## Ntn1 (Netrin-1), Mus musculus

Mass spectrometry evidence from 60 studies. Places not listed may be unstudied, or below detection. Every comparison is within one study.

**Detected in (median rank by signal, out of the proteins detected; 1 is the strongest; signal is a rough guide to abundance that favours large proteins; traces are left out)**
- thoracic aorta | rank 700 of 7900 (1 study)
- aorta | rank 960 of 4000 (4 studies, 480 to 2200)
- superior mesenteric artery | rank 910 of 2400 (1 study)
- aortic root | rank 960 of 2400 (1 study)
- podocytes | rank 1700 of 7400 (1 study)
- spinal cord stem cell cultures | rank 2100 of 7700 (1 study)
- heart | rank 1900 of 4800 (5 studies, 1500 to 3800)
- aortic arch | rank 1200 of 1700 (1 study)
- neural stem cells | rank 2400 of 4000 (1 study)
- nucleus pulposus | rank 2500 of 4300 (1 study)
- ML-1 cells | rank 3400 of 7000 (1 study)
- embryo head | rank 3600 of 7400 (1 study)
- right atrium | rank 3100 of 5500 (2 studies, 2900 to 3400)
- left atrium | rank 3100 of 5300 (2 studies, 3000 to 3200)
- lung | rank 3400 of 6300 (11 studies, middle half 2600 to 3800)
- heart left ventricle | rank 2900 of 4200 (1 study)
- left ventricle | rank 3100 of 4800 (2 studies, 3100 to 3200)
- cardiomyocytes | rank 3600 of 5800 (2 studies, 3300 to 3900)
- right ventricle | rank 3400 of 5100 (1 study)
- cortical neurons | rank 4200 of 6900 (3 studies, 2500 to 4900)
- somites | rank 4500 of 7500 (1 study)
- anterior presomitic mesoderm | rank 4600 of 7800 (1 study)
- pancreas | rank 5000 of 7900 (1 study)
- primary neurons | rank 5600 of 9200 (1 study)

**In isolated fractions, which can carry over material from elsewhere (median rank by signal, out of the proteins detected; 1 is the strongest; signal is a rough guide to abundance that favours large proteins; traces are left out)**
- dermal fibroblasts, extracellular matrix | rank 31 of 250 (1 study)
- MC3T3-E1 cells, matrix vesicles | rank 160 of 1600 (1 study)
- dermal microvascular endothelial cells, extracellular vesicles | rank 260 of 3300 (1 study)
- early differentiated embryonic stem cells, chromatin | rank 550 of 4200 (1 study)
- lung, extracellular vesicles | rank 720 of 2600 (1 study)

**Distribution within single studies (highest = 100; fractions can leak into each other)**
- fractions of 4T1 cells: small extracellular vesicles 100, 2800 g pellet 12, motile vesicles 7, large extracellular vesicles 5, down to blebbisomes 3

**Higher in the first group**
- 120 h vs 0 h — mouse embryonic stem cell-derived gastruloids — quantified only in 120 h (n=3)
- Foxn1 overexpression vs GFP control, both in normoxia — cultured mouse keratinocytes co-cultured with dermal fibroblasts — 13×
- Foxn1 overexpression vs GFP control, both in hypoxia — cultured mouse keratinocytes co-cultured with dermal fibroblasts — 9.7×
- Foxn1 overexpression in keratinocytes vs GFP control, both in hypoxia — conditioned medium of cultured mouse keratinocytes co-cultured with dermal fibroblasts — 4.5×
- high-fat diet, L-NAME and chronic hypoxia vs standard chow diet — left ventricle of adult mice — 1.8× (n=5)
- bleomycin vs saline, in Vcan heterozygous mice — lung tissue of mice — 2× (n=3)
- bleomycin (21 days) vs PBS, in wild type — lung of adult C57BL/6J mice — 1.5× (n=3)
- 14-week-old vs 4-week-old females — sciatic nerve of C57BL/6J mice — 1.6× (n=3)

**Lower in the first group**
- trametinib plus nintedanib (3 days) vs untreated — secreted proteins in concentrated culture supernatant of mouse 9091 pancreatic cancer cells — 2.3× (n=3)
- high-fat diet vs normal chow diet — aorta arch of adult male Ldlr-/- mice — 3.2× (n=5)
- high-fat diet vs regular chow diet, 6 months — aorta of Ldlr-deficient mice — 2.1× (n=4)
- oxaliplatin (50 uM, 48 h) vs vehicle — cultured dorsal root ganglion explants of adult wild-type mice — quantified only in Vehicle (n=4)
- Rbm20 P635L knock-in vs wild type — NP-40 soluble fraction of left ventricles of 14-17 week old mice — 1.5× (n=6)
- Rbm20 R636Q knock-in vs wild type — NP-40 soluble fraction of left ventricles of 14-17 week old mice — 1.8× (n=6)
- Rbm20 knockout vs wild type — NP-40 soluble fraction of left ventricles of 14-17 week old mice — 1.3× (n=4)
- day 21 vs day 7 of osteogenic differentiation — matrix vesicles isolated from extracellular matrix of MC3T3-E1 mouse osteoblast cultures — 3.8× (n=3)
- cerulein-induced acute pancreatitis vs sham — pancreas of mice — 2× (n=6)
- Pkp2 conditional knockout vs control — right ventricle of mice — 1.3× (n=5)

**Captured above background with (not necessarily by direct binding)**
- p3xFlag-HMGB1 pull-down vs non-tagged HMGB1 control, both LPS-treated — anti-FLAG pull-downs from culture supernatant of mouse SIM-A9 microglial cells with doxycycline-induced HMGB1 expression — 2.8× (n=3)

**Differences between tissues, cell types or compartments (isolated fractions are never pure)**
- MoVes vs small EVs — extracellular vesicles from mouse 4T1 breast cancer cells — 12× lower (n=3)
- lung vs liver, ZT10 — Mus musculus nuclear extract — quantified only in Lung ZT10 (n=3)
- right atrium vs right ventricle — heart tissue of mice — 1.9× higher (n=3)